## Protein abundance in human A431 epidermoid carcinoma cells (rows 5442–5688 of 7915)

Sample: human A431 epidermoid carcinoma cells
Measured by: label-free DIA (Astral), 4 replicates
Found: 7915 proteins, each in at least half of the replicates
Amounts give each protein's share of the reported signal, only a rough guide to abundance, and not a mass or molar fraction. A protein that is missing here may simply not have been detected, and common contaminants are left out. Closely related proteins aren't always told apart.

| Gene | Protein id | Protein name | Share (ppm) | Detected in |
| --- | --- | --- | --- | --- |
| MON1B | Q7L1V2 | Vacuolar fusion protein MON1 homolog B | 7.7 | 4/4 |
| TTC9C | Q8N5M4 | Tetratricopeptide repeat protein 9C | 7.7 | 4/4 |
| IRS2 | Q9Y4H2 | Insulin receptor substrate 2 | 7.7 | 4/4 |
| PWWP2A | Q96N64 | PWWP domain-containing protein 2A | 7.7 | 4/4 |
| GPATCH11 | Q8N954 | G patch domain-containing protein 11 | 7.7 | 4/4 |
| FAM3A | P98173 | Protein FAM3A | 7.7 | 4/4 |
| NR2C2 | P49116 | Nuclear receptor subfamily 2 group C member 2 | 7.7 | 4/4 |
| NECTIN1 | Q15223 | Nectin-1 | 7.7 | 4/4 |
| ZNF24 | P17028 | Zinc finger protein 24 | 7.7 | 4/4 |
| NSMCE1 | Q8WV22 | Non-structural maintenance of chromosomes element 1 homolog | 7.7 | 4/4 |
| FAM241B | Q96D05 | Protein FAM241B | 7.7 | 4/4 |
| CEBPD | P49716 | CCAAT/enhancer-binding protein delta | 7.7 | 4/4 |
| LIAS | O43766 | Lipoyl synthase, mitochondrial | 7.7 | 4/4 |
| ACADS | P16219 | Short-chain specific acyl-CoA dehydrogenase, mitochondrial | 7.7 | 4/4 |
| WWP2 | O00308 | NEDD4-like E3 ubiquitin-protein ligase WWP2 | 7.7 | 4/4 |
| BRAF | P15056 | Serine/threonine-protein kinase B-raf | 7.7 | 4/4 |
| TRMT10A | Q8TBZ6 | tRNA methyltransferase 10 homolog A | 7.7 | 4/4 |
| CENPU | Q71F23 | Centromere protein U | 7.7 | 4/4 |
| TMEM192 | Q8IY95 | Transmembrane protein 192 | 7.6 | 4/4 |
| HSCB | Q8IWL3 | Iron-sulfur cluster co-chaperone protein HscB | 7.6 | 4/4 |
| LATS1 | O95835 | Serine/threonine-protein kinase LATS1 | 7.6 | 4/4 |
| SNX24 | Q9Y343 | Sorting nexin-24 | 7.6 | 4/4 |
| DCAF15 | Q66K64 | DDB1- and CUL4-associated factor 15 | 7.6 | 4/4 |
| PDK2 | Q15119 | [Pyruvate dehydrogenase (acetyl-transferring)] kinase isozyme 2, mitochondrial | 7.6 | 4/4 |
| APTX | Q7Z2E3 | Aprataxin | 7.6 | 4/4 |
| IFT70B/IFT70A | Q8N4P2 | Intraflagellar transport protein 70B | 7.6 | 4/4 |
| AHR | P35869 | Aryl hydrocarbon receptor | 7.6 | 4/4 |
| ZYG11B | Q9C0D3 | Protein zyg-11 homolog B | 7.6 | 4/4 |
| IGFBP6 | P24592 | Insulin-like growth factor-binding protein 6 | 7.6 | 4/4 |
| MLYCD | O95822 | Malonyl-CoA decarboxylase, mitochondrial | 7.6 | 4/4 |
| PASK | Q96RG2 | PAS domain-containing serine/threonine-protein kinase | 7.6 | 4/4 |
| BUB1 | O43683 | Mitotic checkpoint serine/threonine-protein kinase BUB1 | 7.6 | 4/4 |
| MAPK13 | O15264 | Mitogen-activated protein kinase 13 | 7.6 | 4/4 |
| SMTN | P53814 | Smoothelin | 7.6 | 4/4 |
| TNFAIP3 | P21580 | Tumor necrosis factor alpha-induced protein 3 | 7.6 | 4/4 |
| DPH2 | Q9BQC3 | 2-(3-amino-3-carboxypropyl)histidine synthase subunit 2 | 7.6 | 4/4 |
| CRTC2 | Q53ET0 | CREB-regulated transcription coactivator 2 | 7.6 | 4/4 |
| PLEKHM2 | Q8IWE5 | Pleckstrin homology domain-containing family M member 2 | 7.6 | 4/4 |
| ELOVL7 | A1L3X0 | Very long chain fatty acid elongase 7 | 7.6 | 4/4 |
| PPP3CB | P16298 | Serine/threonine-protein phosphatase 2B catalytic subunit beta isoform | 7.6 | 4/4 |
| TIMM23 | O14925 | Mitochondrial import inner membrane translocase subunit Tim23 | 7.6 | 4/4 |
| HELZ | P42694 | Probable helicase with zinc finger domain | 7.5 | 4/4 |
| DCBLD2 | Q96PD2 | Discoidin, CUB and LCCL domain-containing protein 2 | 7.5 | 4/4 |
| SMG5 | Q9UPR3 | Nonsense-mediated mRNA decay factor SMG5 | 7.5 | 4/4 |
| MGAT4B | Q9UQ53 | Alpha-1,3-mannosyl-glycoprotein 4-beta-N-acetylglucosaminyltransferase B | 7.5 | 4/4 |
| GMEB1 | Q9Y692 | Glucocorticoid modulatory element-binding protein 1 | 7.5 | 4/4 |
| CASP2 | P42575 | Caspase-2 | 7.5 | 4/4 |
| MCUB | Q9NWR8 | Calcium uniporter regulatory subunit MCUb, mitochondrial | 7.5 | 4/4 |
| PHLDB1 | Q86UU1 | Pleckstrin homology-like domain family B member 1 | 7.5 | 4/4 |
| PAXIP1 | Q6ZW49 | PAX-interacting protein 1 | 7.5 | 4/4 |
| LMO7 | Q8WWI1 | LIM domain only protein 7 | 7.5 | 4/4 |
| SLC25A16 | P16260 | Solute carrier family 25 member 16 | 7.5 | 3/4 |
| INPP5F | Q9Y2H2 | Phosphatidylinositide phosphatase SAC2 | 7.5 | 4/4 |
| L3MBTL2 | Q969R5 | Lethal(3)malignant brain tumor-like protein 2 | 7.5 | 4/4 |
| GFER | P55789 | FAD-linked sulfhydryl oxidase ALR | 7.5 | 4/4 |
| POLR1H | Q9P1U0 | DNA-directed RNA polymerase I subunit RPA12 | 7.5 | 4/4 |
| CRADD | P78560 | Death domain-containing protein CRADD | 7.5 | 4/4 |
| FBH1 | Q8NFZ0 | F-box DNA helicase 1 | 7.5 | 4/4 |
| IBA57 | Q5T440 | Iron-sulfur cluster assembly factor IBA57, mitochondrial | 7.5 | 4/4 |
| C15orf39 | Q6ZRI6 | Uncharacterized protein C15orf39 | 7.5 | 4/4 |
| KIF15 | Q9NS87 | Kinesin-like protein KIF15 | 7.4 | 4/4 |
| TRAPPC6B | Q86SZ2 | Trafficking protein particle complex subunit 6B | 7.4 | 3/4 |
| NDUFAB1 | O14561 | Acyl carrier protein, mitochondrial | 7.4 | 4/4 |
| USP28 | Q96RU2 | Ubiquitin carboxyl-terminal hydrolase 28 | 7.4 | 4/4 |
| PDRG1 | Q9NUG6 | p53 and DNA damage-regulated protein 1 | 7.4 | 4/4 |
| CAMK2D | Q13557 | Calcium/calmodulin-dependent protein kinase type II subunit delta | 7.4 | 4/4 |
| TMEM11 | P17152 | Transmembrane protein 11, mitochondrial | 7.4 | 4/4 |
| NFKBIB | Q15653 | NF-kappa-B inhibitor beta | 7.4 | 4/4 |
| RNF185 | Q96GF1 | E3 ubiquitin-protein ligase RNF185 | 7.4 | 3/4 |
| GATC | O43716 | Glutamyl-tRNA(Gln) amidotransferase subunit C, mitochondrial | 7.4 | 4/4 |
| MRPL43 | Q8N983 | Large ribosomal subunit protein mL43 | 7.4 | 4/4 |
| DENND6A | Q8IWF6 | Protein DENND6A | 7.4 | 4/4 |
| IFT56 | A0AVF1 | Intraflagellar transport protein 56 | 7.4 | 4/4 |
| CTSL | P07711 | Procathepsin L | 7.4 | 4/4 |
| XPR1 | Q9UBH6 | Solute carrier family 53 member 1 | 7.4 | 4/4 |
| ZMYM2 | Q9UBW7 | Zinc finger MYM-type protein 2 | 7.4 | 4/4 |
| FARP2 | O94887 | FERM, ARHGEF and pleckstrin domain-containing protein 2 | 7.4 | 4/4 |
| OC90 | Q02509 | Otoconin-90 | 7.3 | 2/4 |
| TAOK2 | Q9UL54 | Serine/threonine-protein kinase TAO2 | 7.3 | 4/4 |
| ALG6 | Q9Y672 | Dolichyl pyrophosphate Man9GlcNAc2 alpha-1,3-glucosyltransferase | 7.3 | 4/4 |
| COMTD1 | Q86VU5 | Catechol O-methyltransferase domain-containing protein 1 | 7.3 | 4/4 |
| VPS37B | Q9H9H4 | Vacuolar protein sorting-associated protein 37B | 7.3 | 4/4 |
| NUFIP1 | Q9UHK0 | FMR1-interacting protein NUFIP1 | 7.3 | 4/4 |
| TUBGCP5 | Q96RT8 | Gamma-tubulin complex component 5 | 7.3 | 4/4 |
| BLOC1S3 | Q6QNY0 | Biogenesis of lysosome-related organelles complex 1 subunit 3 | 7.3 | 4/4 |
| RAVER2 | Q9HCJ3 | Ribonucleoprotein PTB-binding 2 | 7.3 | 4/4 |
| PRUNE1 | Q86TP1 | Exopolyphosphatase PRUNE1 | 7.3 | 4/4 |
| ZNF609 | O15014 | Zinc finger protein 609 | 7.3 | 4/4 |
| MBIP | Q9NS73 | MAP3K12-binding inhibitory protein 1 | 7.3 | 4/4 |
| RNPC3 | Q96LT9 | RNA-binding region-containing protein 3 | 7.3 | 4/4 |
| ARHGEF11 | O15085 | Rho guanine nucleotide exchange factor 11 | 7.3 | 4/4 |
| OPLAH | O14841 | 5-oxoprolinase | 7.3 | 4/4 |
| ATPAF2 | Q8N5M1 | ATP synthase mitochondrial F1 complex assembly factor 2 | 7.3 | 4/4 |
| ABLIM3 | O94929 | Actin-binding LIM protein 3 | 7.3 | 4/4 |
| LIN9 | Q5TKA1 | Protein lin-9 homolog | 7.3 | 4/4 |
| SPEN | Q96T58 | Msx2-interacting protein | 7.3 | 4/4 |
| ZNF592 | Q92610 | Zinc finger protein 592 | 7.3 | 4/4 |
| SLC12A4 | Q9UP95 | Solute carrier family 12 member 4 | 7.3 | 4/4 |
| PRKAB1 | Q9Y478 | 5'-AMP-activated protein kinase subunit beta-1 | 7.2 | 4/4 |
| LAMA5 | O15230 | Laminin subunit alpha-5 | 7.2 | 4/4 |
| INPP4A | Q96PE3 | Inositol polyphosphate-4-phosphatase type I A | 7.2 | 4/4 |
| CCDC186 | Q7Z3E2 | Coiled-coil domain-containing protein 186 | 7.2 | 4/4 |
| BMP2K | Q9NSY1 | BMP-2-inducible protein kinase | 7.2 | 4/4 |
| ABCC5 | O15440 | ATP-binding cassette sub-family C member 5 | 7.2 | 4/4 |
| PIMREG | Q9BSJ6 | Protein PIMREG | 7.2 | 4/4 |
| ARRDC1 | Q8N5I2 | Arrestin domain-containing protein 1 | 7.2 | 4/4 |
| GK/GK3 | P32189 | Glycerol kinase | 7.2 | 4/4 |
| QSOX2 | Q6ZRP7 | Sulfhydryl oxidase 2 | 7.2 | 4/4 |
| MTERF4 | Q7Z6M4 | Transcription termination factor 4, mitochondrial | 7.2 | 4/4 |
| PPP4R3B | Q5MIZ7 | Serine/threonine-protein phosphatase 4 regulatory subunit 3B | 7.2 | 4/4 |
| CD99 | P14209 | CD99 antigen | 7.2 | 4/4 |
| SMARCAD1 | Q9H4L7 | SWI/SNF-related matrix-associated actin-dependent regulator of chromatin subfamily A containing DEAD/H box 1 | 7.2 | 4/4 |
| CD74 | P04233 | HLA class II histocompatibility antigen gamma chain | 7.2 | 4/4 |
| KIRREL1 | Q96J84 | Kin of IRRE-like protein 1 | 7.2 | 4/4 |
| INPPL1 | O15357 | Phosphatidylinositol 3,4,5-trisphosphate 5-phosphatase 2 | 7.2 | 4/4 |
| ARID1B | Q8NFD5 | AT-rich interactive domain-containing protein 1B | 7.1 | 4/4 |
| ARHGEF17 | Q96PE2 | Rho guanine nucleotide exchange factor 17 | 7.1 | 4/4 |
| BIRC2 | Q13490 | Baculoviral IAP repeat-containing protein 2 | 7.1 | 4/4 |
| DENND4A | Q7Z401 | C-myc promoter-binding protein | 7.1 | 4/4 |
| SCLY | Q96I15 | Selenocysteine lyase | 7.1 | 4/4 |
| MARK3 | P27448 | MAP/microtubule affinity-regulating kinase 3 | 7.1 | 4/4 |
| ATL3 | Q6DD88 | Atlastin-3 | 7.1 | 4/4 |
| TACC1 | O75410 | Transforming acidic coiled-coil-containing protein 1 | 7.1 | 4/4 |
| RAPGEF6 | Q8TEU7 | Rap guanine nucleotide exchange factor 6 | 7.1 | 4/4 |
| CDC42BPA | Q5VT25 | Serine/threonine-protein kinase MRCK alpha | 7.1 | 4/4 |
| CEP78 | Q5JTW2 | Centrosomal protein of 78 kDa | 7.1 | 4/4 |
| SUMF1 | Q8NBK3 | Formylglycine-generating enzyme | 7.1 | 4/4 |
| BRD1 | O95696 | Bromodomain-containing protein 1 | 7.1 | 4/4 |
| ATG9A | Q7Z3C6 | Autophagy-related protein 9A | 7.1 | 4/4 |
| CLCN3 | P51790 | H(+)/Cl(-) exchange transporter 3 | 7.1 | 4/4 |
| SELENOH | Q8IZQ5 | Selenoprotein H | 7.1 | 4/4 |
| RDH10 | Q8IZV5 | Retinol dehydrogenase 10 | 7.1 | 4/4 |
| CYTH1 | Q15438 | Cytohesin-1 | 7.1 | 4/4 |
| WRN | Q14191 | Bifunctional 3'-5' exonuclease/ATP-dependent helicase WRN | 7.1 | 4/4 |
| RP9 | Q8TA86 | Retinitis pigmentosa 9 protein | 7.1 | 4/4 |
| PTPN9 | P43378 | Tyrosine-protein phosphatase non-receptor type 9 | 7.1 | 4/4 |
| PHF2 | O75151 | Lysine-specific demethylase PHF2 | 7 | 4/4 |
| SMYD4 | Q8IYR2 | Protein-lysine N-methyltransferase SMYD4 | 7 | 4/4 |
| PIK3R2 | O00459 | Phosphatidylinositol 3-kinase regulatory subunit beta | 7 | 4/4 |
| CAMKK2 | Q96RR4 | Calcium/calmodulin-dependent protein kinase kinase 2 | 7 | 4/4 |
| MRFAP1 | Q9Y605 | MORF4 family-associated protein 1 | 7 | 4/4 |
| POFUT2 | Q9Y2G5 | GDP-fucose protein O-fucosyltransferase 2 | 7 | 4/4 |
| TCEAL1 | Q15170 | Transcription elongation factor A protein-like 1 | 7 | 4/4 |
| R3HCC1 | Q9Y3T6 | R3H and coiled-coil domain-containing protein 1 | 7 | 4/4 |
| CYTH2 | Q99418 | Cytohesin-2 | 7 | 4/4 |
| PIAS1 | O75925 | E3 SUMO-protein ligase PIAS1 | 7 | 4/4 |
| ANKS1A | Q92625 | Ankyrin repeat and SAM domain-containing protein 1A | 7 | 4/4 |
| CYSTM1 | Q9H1C7 | Cysteine-rich and transmembrane domain-containing protein 1 | 7 | 4/4 |
| MAGED1 | Q9Y5V3 | Melanoma-associated antigen D1 | 7 | 4/4 |
| PPP2R3A | Q06190 | Serine/threonine-protein phosphatase 2A regulatory subunit B'' subunit alpha | 7 | 4/4 |
| LENG1 | Q96BZ8 | Leukocyte receptor cluster member 1 | 7 | 4/4 |
| CLEC16A | Q2KHT3 | Protein CLEC16A | 7 | 4/4 |
| ZBTB7B | O15156 | Zinc finger and BTB domain-containing protein 7B | 7 | 4/4 |
| DYNC2I2 | Q96EX3 | Cytoplasmic dynein 2 intermediate chain 2 | 7 | 4/4 |
| ST7 | Q9NRC1 | Suppressor of tumorigenicity 7 protein | 7 | 4/4 |
| POLR3F | Q9H1D9 | DNA-directed RNA polymerase III subunit RPC6 | 6.9 | 4/4 |
| MAFG | O15525 | Transcription factor MafG | 6.9 | 4/4 |
| NTHL1 | P78549 | Endonuclease III-like protein 1 | 6.9 | 4/4 |
| RBM38/RBM24 | Q9H0Z9 | RNA-binding protein 38 | 6.9 | 4/4 |
| TUBE1 | Q9UJT0 | Tubulin epsilon chain | 6.9 | 4/4 |
| MMACHC | Q9Y4U1 | Cyanocobalamin reductase / alkylcobalamin dealkylase | 6.9 | 4/4 |
| TFDP1 | Q14186 | Transcription factor Dp-1 | 6.9 | 4/4 |
| TDRP | Q86YL5 | Testis development-related protein | 6.9 | 4/4 |
| AJUBA | Q96IF1 | LIM domain-containing protein ajuba | 6.9 | 4/4 |
| SMG7 | Q92540 | Nonsense-mediated mRNA decay factor SMG7 | 6.9 | 4/4 |
| HEXIM2 | Q96MH2 | Protein HEXIM2 | 6.9 | 4/4 |
| CTSS | P25774 | Cathepsin S | 6.9 | 4/4 |
| PCGF2 | P35227 | Polycomb group RING finger protein 2 | 6.9 | 4/4 |
| SAP30L | Q9HAJ7 | Histone deacetylase complex subunit SAP30L | 6.9 | 4/4 |
| RBL1 | P28749 | Retinoblastoma-like protein 1 | 6.9 | 4/4 |
| PHF10 | Q8WUB8 | PHD finger protein 10 | 6.9 | 4/4 |
| RAP2C | Q9Y3L5 | Ras-related protein Rap-2c | 6.9 | 4/4 |
| R3HDM4 | Q96D70 | R3H domain-containing protein 4 | 6.9 | 4/4 |
| MIF4GD | A9UHW6 | MIF4G domain-containing protein | 6.9 | 4/4 |
| DPYD | Q12882 | Dihydropyrimidine dehydrogenase [NADP(+)] | 6.9 | 4/4 |
| SYTL4 | Q96C24 | Synaptotagmin-like protein 4 | 6.8 | 3/4 |
| PLCG2 | P16885 | 1-phosphatidylinositol 4,5-bisphosphate phosphodiesterase gamma-2 | 6.8 | 4/4 |
| ABRAXAS1 | Q6UWZ7 | BRCA1-A complex subunit Abraxas 1 | 6.8 | 4/4 |
| MSRB2 | Q9Y3D2 | Methionine-R-sulfoxide reductase B2, mitochondrial | 6.8 | 4/4 |
| RSU1 | Q15404 | Ras suppressor protein 1 | 6.8 | 4/4 |
| RFWD3 | Q6PCD5 | E3 ubiquitin-protein ligase RFWD3 | 6.8 | 4/4 |
| HPDL | Q96IR7 | 4-hydroxyphenylpyruvate dioxygenase-like protein | 6.8 | 4/4 |
| VAV2 | P52735 | Guanine nucleotide exchange factor VAV2 | 6.8 | 4/4 |
| DBNL | Q9UJU6 | Drebrin-like protein | 6.8 | 3/4 |
| CCDC127 | Q96BQ5 | Coiled-coil domain-containing protein 127 | 6.8 | 4/4 |
| RBSN | Q9H1K0 | Rabenosyn-5 | 6.8 | 4/4 |
| CWC25 | Q9NXE8 | Pre-mRNA-splicing factor CWC25 homolog | 6.8 | 4/4 |
| SDSL | Q96GA7 | Serine dehydratase-like | 6.8 | 4/4 |
| HUS1 | O60921 | Checkpoint protein HUS1 | 6.8 | 4/4 |
| HSPBAP1 | Q96EW2 | HSPB1-associated protein 1 | 6.8 | 4/4 |
| RXRA | P19793 | Retinoic acid receptor RXR-alpha | 6.8 | 4/4 |
| MED25 | Q71SY5 | Mediator of RNA polymerase II transcription subunit 25 | 6.8 | 4/4 |
| EXTL3 | O43909 | Exostosin-like 3 | 6.8 | 4/4 |
| CYP20A1 | Q6UW02 | Cytochrome P450 20A1 | 6.8 | 4/4 |
| KIAA1217 | Q5T5P2 | Sickle tail protein homolog | 6.7 | 4/4 |
| S100A8 | P05109 | Protein S100-A8 | 6.7 | 4/4 |
| AMOTL2 | Q9Y2J4 | Angiomotin-like protein 2 | 6.7 | 4/4 |
| FIRRM | Q9NSG2 | FIGNL1-interacting regulator of recombination and mitosis | 6.7 | 4/4 |
| VPS8 | Q8N3P4 | Vacuolar protein sorting-associated protein 8 homolog | 6.7 | 4/4 |
| PLEKHA7 | Q6IQ23 | Pleckstrin homology domain-containing family A member 7 | 6.7 | 4/4 |
| COX19 | Q49B96 | Cytochrome c oxidase assembly protein COX19 | 6.7 | 4/4 |
| SLC25A28 | Q96A46 | Mitoferrin-2 | 6.7 | 4/4 |
| ZNF280C | Q8ND82 | Zinc finger protein 280C | 6.7 | 4/4 |
| FAM169A | Q9Y6X4 | Soluble lamin-associated protein of 75 kDa | 6.7 | 4/4 |
| MRM2 | Q9UI43 | rRNA methyltransferase 2, mitochondrial | 6.7 | 4/4 |
| PHF23 | Q9BUL5 | PHD finger protein 23 | 6.7 | 4/4 |
| KCTD12 | Q96CX2 | BTB/POZ domain-containing protein KCTD12 | 6.7 | 4/4 |
| KLHL7 | Q8IXQ5 | Kelch-like protein 7 | 6.7 | 4/4 |
| ACTA1/ACTG2/ACTA2 | P68133 | Actin, alpha skeletal muscle | 6.7 | 4/4 |
| MOCS3 | O95396 | Adenylyltransferase and sulfurtransferase MOCS3 | 6.7 | 4/4 |
| ROR1 | Q01973 | Inactive tyrosine-protein kinase transmembrane receptor ROR1 | 6.7 | 4/4 |
| KCNN4 | O15554 | Intermediate conductance calcium-activated potassium channel protein 4 | 6.7 | 4/4 |
| GXYLT1 | Q4G148 | Glucoside xylosyltransferase 1 | 6.7 | 4/4 |
| PTAR1 | Q7Z6K3 | Protein prenyltransferase alpha subunit repeat-containing protein 1 | 6.7 | 4/4 |
| SMDT1 | Q9H4I9 | Essential MCU regulator, mitochondrial | 6.7 | 4/4 |
| PPIP5K2 | O43314 | Inositol hexakisphosphate and diphosphoinositol-pentakisphosphate kinase 2 | 6.7 | 4/4 |
| RAI14 | Q9P0K7 | Ankycorbin | 6.7 | 4/4 |
| DESI1 | Q6ICB0 | Desumoylating isopeptidase 1 | 6.7 | 4/4 |
| GNA14 | O95837 | Guanine nucleotide-binding protein subunit alpha-14 | 6.7 | 3/4 |
| ZFYVE1 | Q9HBF4 | Zinc finger FYVE domain-containing protein 1 | 6.6 | 4/4 |
| ZC3H8 | Q8N5P1 | Zinc finger CCCH domain-containing protein 8 | 6.6 | 4/4 |
| CLUAP1 | Q96AJ1 | Clusterin-associated protein 1 | 6.6 | 4/4 |
| TCF12 | Q99081 | Transcription factor 12 | 6.6 | 4/4 |
| SLC9A7 | Q96T83 | Sodium/hydrogen exchanger 7 | 6.6 | 4/4 |
| CIR1 | Q86X95 | Corepressor interacting with RBPJ 1 | 6.6 | 4/4 |
| BTG3 | Q14201 | Protein BTG3 | 6.6 | 3/4 |
| PHLPP1 | O60346 | PH domain leucine-rich repeat-containing protein phosphatase 1 | 6.6 | 4/4 |
| UHRF2 | Q96PU4 | E3 ubiquitin-protein ligase UHRF2 | 6.6 | 4/4 |
| ANKRD16 | Q6P6B7 | Ankyrin repeat domain-containing protein 16 | 6.6 | 4/4 |
| SLC5A6 | Q9Y289 | Sodium-dependent multivitamin transporter | 6.6 | 4/4 |
| TFAP2A | P05549 | Transcription factor AP-2-alpha | 6.6 | 4/4 |
| ZNF143 | P52747 | Zinc finger protein 143 | 6.6 | 4/4 |
| ELF1 | P32519 | ETS-related transcription factor Elf-1 | 6.6 | 4/4 |
| CAMLG | P49069 | Guided entry of tail-anchored proteins factor CAMLG | 6.6 | 3/4 |
| ASAP2 | O43150 | Arf-GAP with SH3 domain, ANK repeat and PH domain-containing protein 2 | 6.6 | 4/4 |
| NAA16 | Q6N069 | N-alpha-acetyltransferase 16, NatA auxiliary subunit | 6.6 | 4/4 |
| EP400 | Q96L91 | E1A-binding protein p400 | 6.6 | 4/4 |
| CTU2 | Q2VPK5 | Cytoplasmic tRNA 2-thiolation protein 2 | 6.6 | 3/4 |
| GPAT4 | Q86UL3 | Glycerol-3-phosphate acyltransferase 4 | 6.6 | 4/4 |
| WDR7 | Q9Y4E6 | WD repeat-containing protein 7 | 6.5 | 4/4 |
| ATG4B | Q9Y4P1 | Cysteine protease ATG4B | 6.5 | 4/4 |
| PSMC3IP | Q9P2W1 | Homologous-pairing protein 2 homolog | 6.5 | 3/4 |
| ENDOD1 | O94919 | Endonuclease domain-containing 1 protein | 6.5 | 4/4 |
| ZC3H3 | Q8IXZ2 | Zinc finger CCCH domain-containing protein 3 | 6.5 | 4/4 |
| MOSPD2 | Q8NHP6 | Motile sperm domain-containing protein 2 | 6.5 | 4/4 |
| PYCARD | Q9ULZ3 | Apoptosis-associated speck-like protein containing a CARD | 6.5 | 4/4 |
| MDP1 | Q86V88 | Magnesium-dependent phosphatase 1 | 6.5 | 4/4 |